Title: Akkermansia muciniphila Amuc_0597 – Flavin reductase like domain-containing protein

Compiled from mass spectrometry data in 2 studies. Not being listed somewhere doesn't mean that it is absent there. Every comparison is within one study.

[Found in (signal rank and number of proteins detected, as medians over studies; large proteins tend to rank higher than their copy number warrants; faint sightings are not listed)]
- feces (Mus musculus with Bacteroides caecimuris with Akkermansia muciniphila) — rank 1300 of 3900 (1 study)
- cultured cells — rank 990 of 1500 (1 study)

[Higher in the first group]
- added Akkermansia muciniphila vs Bacteroides caecimuris alone, in control mice, in feces of gnotobiotic mice colonized with Bacteroides caecimuris: quantified only in wild type, +Akkermansia (n=6)
- added Akkermansia muciniphila vs Bacteroides caecimuris alone, in Hsp60-deleted mice, in feces of gnotobiotic mice colonized with Bacteroides caecimuris: quantified only in Hsp60 deletion, +Akkermansia (n=6)